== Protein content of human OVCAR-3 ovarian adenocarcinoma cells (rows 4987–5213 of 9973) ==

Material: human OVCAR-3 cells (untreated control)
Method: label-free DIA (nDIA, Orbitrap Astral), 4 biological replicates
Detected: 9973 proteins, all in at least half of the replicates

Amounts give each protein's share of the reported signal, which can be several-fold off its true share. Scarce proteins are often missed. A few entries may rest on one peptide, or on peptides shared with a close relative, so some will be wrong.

POLR2M (DNA-directed RNA polymerase II subunit GRINL1A) [P0CAP2]: 19 ppm; SMN1 (Survival motor neuron protein) [Q16637]: 19 ppm; PMF1 (Polyamine-modulated factor 1) [Q6P1K2]: 19 ppm; FITM2 (Acyl-coenzyme A diphosphatase FITM2) [Q8N6M3]: 19 ppm; IFT57 (Intraflagellar transport protein 57 homolog) [Q9NWB7]: 19 ppm; CHCHD6 (MICOS complex subunit MIC25) [Q9BRQ6]: 19 ppm; MIOS (GATOR2 complex protein MIOS) [Q9NXC5]: 19 ppm; ALG1 (Chitobiosyldiphosphodolichol beta-mannosyltransferase) [Q9BT22]: 19 ppm; NDUFAF5 (Arginine-hydroxylase NDUFAF5, mitochondrial) [Q5TEU4]: 19 ppm; MAFG (Transcription factor MafG) [O15525]: 19 ppm; MMADHC (Cobalamin trafficking protein CblD) [Q9H3L0]: 19 ppm; MYO9B (Unconventional myosin-IXb) [Q13459]: 19 ppm; KMT2A (Histone-lysine N-methyltransferase 2A) [Q03164]: 19 ppm; TSPAN14 (Tetraspanin-14) [Q8NG11]: 19 ppm; SEMA6D (Semaphorin-6D) [Q8NFY4]: 19 ppm; TMOD1 (Tropomodulin-1) [P28289]: 19 ppm.
CHML (Rab proteins geranylgeranyltransferase component A 2) [P26374]: 19 ppm; NFATC2IP (NFATC2-interacting protein) [Q8NCF5]: 19 ppm; PCYOX1L (Prenylcysteine oxidase 1-like) [Q8NBM8]: 18 ppm; WDR81 (WD repeat-containing protein 81) [Q562E7]: 18 ppm; RTN4IP1 (NAD(P)H oxidoreductase RTN4IP1, mitochondrial) [Q8WWV3]: 18 ppm; NAF1 (H/ACA ribonucleoprotein complex non-core subunit NAF1) [Q96HR8]: 18 ppm; CHD2 (Chromodomain-helicase-DNA-binding protein 2) [O14647]: 18 ppm; METTL5 (rRNA N(6)-adenosine-methyltransferase METTL5) [Q9NRN9]: 18 ppm; SERF2 (Small EDRK-rich factor 2) [P84101]: 18 ppm; TBC1D10A (TBC1 domain family member 10A) [Q9BXI6]: 18 ppm; CD99 (CD99 antigen) [P14209]: 18 ppm; REL (Proto-oncogene c-Rel) [Q04864]: 18 ppm; BRAP (BRCA1-associated protein) [Q7Z569]: 18 ppm; MAP4K3 (Mitogen-activated protein kinase kinase kinase kinase 3) [Q8IVH8]: 18 ppm; CEBPD (CCAAT/enhancer-binding protein delta) [P49716]: 18 ppm; PHLDB1 (Pleckstrin homology-like domain family B member 1) [Q86UU1]: 18 ppm.
NCK2 (Cytoplasmic protein NCK2) [O43639]: 18 ppm; NAT1 (Arylamine N-acetyltransferase 1) [P18440]: 18 ppm; BGN (Biglycan) [P21810]: 18 ppm; BICD1 (Protein bicaudal D homolog 1) [Q96G01]: 18 ppm; URM1 (Ubiquitin-related modifier 1) [Q9BTM9]: 18 ppm; UBP1 (Upstream-binding protein 1) [Q9NZI7]: 18 ppm; PDZD11 (PDZ domain-containing protein 11) [Q5EBL8]: 18 ppm; LIMD1 (LIM domain-containing protein 1) [Q9UGP4]: 18 ppm; LATS1 (Serine/threonine-protein kinase LATS1) [O95835]: 18 ppm; GRAMD1B (Protein Aster-B) [Q3KR37]: 18 ppm; RNASEH2C (Ribonuclease H2 subunit C) [Q8TDP1]: 18 ppm; SETX (Probable helicase senataxin) [Q7Z333]: 18 ppm; ARL4C (ADP-ribosylation factor-like protein 4C) [P56559]: 18 ppm; TMEM135 (Transmembrane protein 135) [Q86UB9]: 18 ppm; CLCN2 (Chloride channel protein 2) [P51788]: 18 ppm; DNAJB4 (DnaJ homolog subfamily B member 4) [Q9UDY4]: 18 ppm.
SYF2 (Pre-mRNA-splicing factor SYF2) [O95926]: 18 ppm; DICER1 (Endoribonuclease Dicer) [Q9UPY3]: 18 ppm; DGAT1 (Diacylglycerol O-acyltransferase 1) [O75907]: 18 ppm; L1RE1 (LINE-1 retrotransposable element ORF1 protein) [Q9UN81]: 18 ppm; LRCH3 (DISP complex protein LRCH3) [Q96II8]: 18 ppm; POLR3F (DNA-directed RNA polymerase III subunit RPC6) [Q9H1D9]: 18 ppm; EDEM3 (ER degradation-enhancing alpha-mannosidase-like protein 3) [Q9BZQ6]: 18 ppm; TNFRSF10B (Tumor necrosis factor receptor superfamily member 10B) [O14763]: 18 ppm; OMA1 (Metalloendopeptidase OMA1, mitochondrial) [Q96E52]: 18 ppm; SRCAP (Helicase SRCAP) [Q6ZRS2]: 18 ppm; GTPBP6 (Putative GTP-binding protein 6) [O43824]: 18 ppm; OSBPL3 (Oxysterol-binding protein-related protein 3) [Q9H4L5]: 18 ppm; STEEP1 (STING ER exit protein) [Q9H5V9]: 18 ppm; ARHGEF10 (Rho guanine nucleotide exchange factor 10) [O15013]: 18 ppm; ANXA9 (Annexin A9) [O76027]: 18 ppm; TRIM2 (Tripartite motif-containing protein 2) [Q9C040]: 18 ppm.
AGMAT (Guanidino acid hydrolase, mitochondrial) [Q9BSE5]: 18 ppm; ENOSF1 (Mitochondrial enolase superfamily member 1) [Q7L5Y1]: 18 ppm; KTI12 (Protein KTI12 homolog) [Q96EK9]: 18 ppm; GRK2 (Beta-adrenergic receptor kinase 1) [P25098]: 18 ppm; NSD3 (Histone-lysine N-methyltransferase NSD3) [Q9BZ95]: 18 ppm; KDM5C (Lysine-specific demethylase 5C) [P41229]: 18 ppm; RCE1 (CAAX prenyl protease 2) [Q9Y256]: 18 ppm; AQP5 (Aquaporin-5) [P55064]: 18 ppm; ARVCF (Splicing regulator ARVCF) [O00192]: 18 ppm; BRIP1 (Fanconi anemia group J protein) [Q9BX63]: 18 ppm; STK4 (Serine/threonine-protein kinase 4) [Q13043]: 18 ppm; ARRB2 (Beta-arrestin-2) [P32121]: 18 ppm; MYO5C (Unconventional myosin-Vc) [Q9NQX4]: 18 ppm; PIGO (GPI ethanolamine phosphate transferase 3, catalytic subunit) [Q8TEQ8]: 18 ppm; FILIP1L (Filamin A-interacting protein 1-like) [Q4L180]: 18 ppm; MIA2 (Melanoma inhibitory activity protein 2) [Q96PC5]: 18 ppm.
CPEB2 (Cytoplasmic polyadenylation element-binding protein 2) [Q7Z5Q1]: 18 ppm; ZNF217 (Zinc finger protein 217) [O75362]: 18 ppm; SPNS1 (Protein spinster homolog 1) [Q9H2V7]: 18 ppm; MAP7 (Ensconsin) [Q14244]: 18 ppm; UQCRH (Cytochrome b-c1 complex subunit 6, mitochondrial) [P07919]: 18 ppm; MRPS14 (Small ribosomal subunit protein uS14m) [O60783]: 18 ppm; MARK3 (MAP/microtubule affinity-regulating kinase 3) [P27448]: 18 ppm; ANKRD50 (Ankyrin repeat domain-containing protein 50) [Q9ULJ7]: 18 ppm; USP46 (Ubiquitin carboxyl-terminal hydrolase 46) [P62068]: 18 ppm; YTHDF1 (YTH domain-containing family protein 1) [Q9BYJ9]: 18 ppm; SULT2B1 (Sulfotransferase 2B1) [O00204]: 18 ppm; VASN (Vasorin) [Q6EMK4]: 18 ppm; TMF1 (TATA element modulatory factor) [P82094]: 18 ppm; OSBPL5 (Oxysterol-binding protein-related protein 5) [Q9H0X9]: 18 ppm; CCNH (Cyclin-H) [P51946]: 18 ppm; SMYD3 (Histone-lysine N-methyltransferase SMYD3) [Q9H7B4]: 18 ppm.
MAZ (Myc-associated zinc finger protein) [P56270]: 18 ppm; ARHGEF40 (Rho guanine nucleotide exchange factor 40) [Q8TER5]: 18 ppm; CASP1 (Caspase-1) [P29466]: 18 ppm; FUT8 (Alpha-(1,6)-fucosyltransferase) [Q9BYC5]: 18 ppm; STARD3NL (STARD3 N-terminal-like protein) [O95772]: 18 ppm; TSPAN3 (Tetraspanin-3) [O60637]: 18 ppm; INO80 (Chromatin-remodeling ATPase INO80) [Q9ULG1]: 18 ppm; RIPOR1 (Rho family-interacting cell polarization regulator 1) [Q6ZS17]: 18 ppm; BRD8 (Bromodomain-containing protein 8) [Q9H0E9]: 18 ppm; BCKDHB (2-oxoisovalerate dehydrogenase subunit beta, mitochondrial) [P21953]: 18 ppm; USP16 (Ubiquitin carboxyl-terminal hydrolase 16) [Q9Y5T5]: 18 ppm; TFAP2A (Transcription factor AP-2-alpha) [P05549]: 18 ppm; ALG9 (Alpha-1,2-mannosyltransferase ALG9) [Q9H6U8]: 18 ppm; CAVIN2 (Caveolae-associated protein 2) [O95810]: 18 ppm; MROH1 (Maestro heat-like repeat-containing protein family member 1) [Q8NDA8]: 18 ppm; PCNT (Pericentrin) [O95613]: 18 ppm.
AIF1L (Allograft inflammatory factor 1-like) [Q9BQI0]: 18 ppm; MED6 (Mediator of RNA polymerase II transcription subunit 6) [O75586]: 18 ppm; NRDE2 (Nuclear exosome regulator NRDE2) [Q9H7Z3]: 18 ppm; RNASEH2B (Ribonuclease H2 subunit B) [Q5TBB1]: 18 ppm; ARPIN (Arpin) [Q7Z6K5]: 18 ppm; TANGO2 (Transport and Golgi organization protein 2 homolog) [Q6ICL3]: 18 ppm; MAOB (Amine oxidase [flavin-containing] B) [P27338]: 18 ppm; DMD (Dystrophin) [P11532]: 18 ppm; RBBP6 (E3 ubiquitin-protein ligase RBBP6) [Q7Z6E9]: 18 ppm; RABEP1 (Rab GTPase-binding effector protein 1) [Q15276]: 18 ppm; DCAF11 (DDB1- and CUL4-associated factor 11) [Q8TEB1]: 18 ppm; RIOK1 (Serine/threonine-protein kinase RIO1) [Q9BRS2]: 18 ppm; KMT2B (Histone-lysine N-methyltransferase 2B) [Q9UMN6]: 18 ppm; CHTF8 (Chromosome transmission fidelity protein 8 homolog) [P0CG13]: 18 ppm; GINS4 (DNA replication complex GINS protein SLD5) [Q9BRT9]: 18 ppm; NECTIN3 (Nectin-3) [Q9NQS3]: 18 ppm.
BRD7 (Bromodomain-containing protein 7) [Q9NPI1]: 18 ppm; PLEKHF1 (Pleckstrin homology domain-containing family F member 1) [Q96S99]: 18 ppm; SELENOF (Selenoprotein F) [O60613]: 18 ppm; CACUL1 (CDK2-associated and cullin domain-containing protein 1) [Q86Y37]: 18 ppm; CAAP1 (Caspase activity and apoptosis inhibitor 1) [Q9H8G2]: 18 ppm; FLYWCH2 (FLYWCH family member 2) [Q96CP2]: 18 ppm; RBPMS (RNA-binding protein with multiple splicing) [Q93062]: 18 ppm; UQCC3 (Ubiquinol-cytochrome-c reductase complex assembly factor 3) [Q6UW78]: 18 ppm; IL1RAP (Interleukin-1 receptor accessory protein) [Q9NPH3]: 18 ppm; PIPOX (Peroxisomal sarcosine oxidase) [Q9P0Z9]: 18 ppm; FAM98C (Protein FAM98C) [Q17RN3]: 18 ppm; CLDND1 (Claudin domain-containing protein 1) [Q9NY35]: 18 ppm; MCM3AP (Germinal-center associated nuclear protein) [O60318]: 18 ppm; BCAS3 (BCAS3 microtubule associated cell migration factor) [Q9H6U6]: 18 ppm; SRXN1 (Sulfiredoxin-1) [Q9BYN0]: 18 ppm; DCAF16 (DDB1- and CUL4-associated factor 16) [Q9NXF7]: 18 ppm.
PRXL2B (Prostamide/prostaglandin F synthase) [Q8TBF2]: 18 ppm; CDR2L (Cerebellar degeneration-related protein 2-like) [Q86X02]: 18 ppm; FAM210A (Protein FAM210A) [Q96ND0]: 18 ppm; PGS1 (CDP-diacylglycerol--glycerol-3-phosphate 3-phosphatidyltransferase, mitochondrial) [Q32NB8]: 18 ppm; MICAL2 ([F-actin]-monooxygenase MICAL2) [O94851]: 18 ppm; TRPT1 (tRNA 2'-phosphotransferase 1) [Q86TN4]: 18 ppm; MICU1 (Calcium uptake protein 1, mitochondrial) [Q9BPX6]: 18 ppm; PIP4K2A (Phosphatidylinositol 5-phosphate 4-kinase type-2 alpha) [P48426]: 18 ppm; TRIM32 (E3 ubiquitin-protein ligase TRIM32) [Q13049]: 18 ppm; ZFAND6 (AN1-type zinc finger protein 6) [Q6FIF0]: 18 ppm; PPP2R3B (Serine/threonine-protein phosphatase 2A regulatory subunit B'' subunit beta) [Q9Y5P8]: 18 ppm, detected in 3 of 4; SLBP (Histone RNA hairpin-binding protein) [Q14493]: 17 ppm; TMEM128 (Transmembrane protein 128) [Q5BJH2]: 17 ppm; NSD2 (Histone-lysine N-methyltransferase NSD2) [O96028]: 17 ppm; B3GNT5 (Lactosylceramide 1,3-N-acetyl-beta-D-glucosaminyltransferase) [Q9BYG0]: 17 ppm, detected in 3 of 4; SIPA1 (Signal-induced proliferation-associated protein 1) [Q96FS4]: 17 ppm.
ARL6IP6 (ADP-ribosylation factor-like protein 6-interacting protein 6) [Q8N6S5]: 17 ppm; GPAT4 (Glycerol-3-phosphate acyltransferase 4) [Q86UL3]: 17 ppm; STAMBPL1 (AMSH-like protease) [Q96FJ0]: 17 ppm; IKZF1 (DNA-binding protein Ikaros) [Q13422]: 17 ppm; NR2C2AP (Nuclear receptor 2C2-associated protein) [Q86WQ0]: 17 ppm; PEAK1 (Inactive tyrosine-protein kinase PEAK1) [Q9H792]: 17 ppm; MTX3 (Metaxin-3) [Q5HYI7]: 17 ppm; GPATCH11 (G patch domain-containing protein 11) [Q8N954]: 17 ppm; RGS11 (Regulator of G-protein signaling 11) [O94810]: 17 ppm; CAB39L (Calcium-binding protein 39-like) [Q9H9S4]: 17 ppm; GCFC2 (Intron Large complex component GCFC2) [P16383]: 17 ppm; GK (Glycerol kinase) [P32189]: 17 ppm; OSBPL2 (Oxysterol-binding protein-related protein 2) [Q9H1P3]: 17 ppm; TBCK (TBC domain-containing protein kinase-like protein) [Q8TEA7]: 17 ppm; SCOC (Short coiled-coil protein) [Q9UIL1]: 17 ppm; CHMP6 (Charged multivesicular body protein 6) [Q96FZ7]: 17 ppm.
BLTP3A (Bridge-like lipid transfer protein family member 3A) [Q6BDS2]: 17 ppm; EFHD1 (EF-hand domain-containing protein D1) [Q9BUP0]: 17 ppm; TXNL4A (Thioredoxin-like protein 4A) [P83876]: 17 ppm; FECH (Ferrochelatase, mitochondrial) [P22830]: 17 ppm; NKAP (NF-kappa-B-activating protein) [Q8N5F7]: 17 ppm; AS3MT (Arsenite methyltransferase) [Q9HBK9]: 17 ppm; PPP6R2 (Serine/threonine-protein phosphatase 6 regulatory subunit 2) [O75170]: 17 ppm; MYO1D (Unconventional myosin-Id) [O94832]: 17 ppm; PIK3R2 (Phosphatidylinositol 3-kinase regulatory subunit beta) [O00459]: 17 ppm; CNOT6 (CCR4-NOT transcription complex subunit 6) [Q9ULM6]: 17 ppm; SEC61B (Protein transport protein Sec61 subunit beta) [P60468]: 17 ppm; ELMO2 (Engulfment and cell motility protein 2) [Q96JJ3]: 17 ppm; WTIP (Wilms tumor protein 1-interacting protein) [A6NIX2]: 17 ppm; RNF181 (E3 ubiquitin-protein ligase RNF181) [Q9P0P0]: 17 ppm; SMURF1 (E3 ubiquitin-protein ligase SMURF1) [Q9HCE7]: 17 ppm; TBC1D24 (TBC1 domain family member 24) [Q9ULP9]: 17 ppm.
MTARC1 (Mitochondrial amidoxime-reducing component 1) [Q5VT66]: 17 ppm; EHD2 (EH domain-containing protein 2) [Q9NZN4]: 17 ppm; C2orf76 (UPF0538 protein C2orf76) [Q3KRA6]: 17 ppm; PHKA2 (Phosphorylase b kinase regulatory subunit alpha, liver isoform) [P46019]: 17 ppm; NOA1 (Nitric oxide-associated protein 1) [Q8NC60]: 17 ppm; POLR2D (DNA-directed RNA polymerase II subunit RPB4) [O15514]: 17 ppm; HDAC8 (Histone deacetylase 8) [Q9BY41]: 17 ppm; CENPC (Centromere protein C) [Q03188]: 17 ppm; GSTM2 (Glutathione S-transferase Mu 2) [P28161]: 17 ppm; BUD13 (BUD13 homolog) [Q9BRD0]: 17 ppm; CTCF (Transcriptional repressor CTCF) [P49711]: 17 ppm; FBXW9 (F-box/WD repeat-containing protein 9) [Q5XUX1]: 17 ppm; PRPF39 (Pre-mRNA-processing factor 39) [Q86UA1]: 17 ppm; GPATCH8 (G patch domain-containing protein 8) [Q9UKJ3]: 17 ppm; SNCA (Alpha-synuclein) [P37840]: 17 ppm; OBSL1 (Obscurin-like protein 1) [O75147]: 17 ppm.
CCDC88C (Protein Daple) [Q9P219]: 17 ppm; STXBP1 (Syntaxin-binding protein 1) [P61764]: 17 ppm; MED25 (Mediator of RNA polymerase II transcription subunit 25) [Q71SY5]: 17 ppm; PHRF1 (PHD and RING finger domain-containing protein 1) [Q9P1Y6]: 17 ppm; MAGED1 (Melanoma-associated antigen D1) [Q9Y5V3]: 17 ppm; FANCD2 (Fanconi anemia group D2 protein) [Q9BXW9]: 17 ppm; CEP192 (Centrosomal protein of 192 kDa) [Q8TEP8]: 17 ppm; ZFYVE1 (Zinc finger FYVE domain-containing protein 1) [Q9HBF4]: 17 ppm; SAMD1 (Sterile alpha motif domain-containing protein 1) [Q6SPF0]: 17 ppm; NEDD4 (E3 ubiquitin-protein ligase NEDD4) [P46934]: 17 ppm; ZMAT5 (Zinc finger matrin-type protein 5) [Q9UDW3]: 17 ppm; ARMCX2 (Armadillo repeat-containing X-linked protein 2) [Q7L311]: 17 ppm; PDPK2P (Putative 3-phosphoinositide-dependent protein kinase 2) [Q6A1A2]: 17 ppm; SLITRK5 (SLIT and NTRK-like protein 5) [O94991]: 17 ppm; CD99L2 (CD99 antigen-like protein 2) [Q8TCZ2]: 17 ppm; FAM83G (Protein FAM83G) [A6ND36]: 17 ppm.
DVL2 (Segment polarity protein dishevelled homolog DVL-2) [O14641]: 17 ppm; BAZ2A (Bromodomain adjacent to zinc finger domain protein 2A) [Q9UIF9]: 17 ppm; SFXN4 (Sideroflexin-4) [Q6P4A7]: 17 ppm.